== 5572601, Lethal giant larva homologue, Aedes aegypti ==

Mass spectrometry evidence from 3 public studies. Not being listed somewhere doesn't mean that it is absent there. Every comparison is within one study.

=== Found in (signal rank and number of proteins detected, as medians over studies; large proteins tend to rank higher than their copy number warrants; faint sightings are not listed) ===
  Aag-2 cells: no. 95 of 1400 (1 study)
  Aag-2 cells (Aedes aegypti with Chikungunya virus): no. 130 of 1300 (1 study)
  testis (Aedes aegypti with Wolbachia pipientis): no. 380 of 2400 (1 study)
  larva: no. 510 of 860 (1 study)

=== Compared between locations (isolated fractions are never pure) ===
  early embryo vs testis — Aedes aegypti — quantified only in testis (n=3)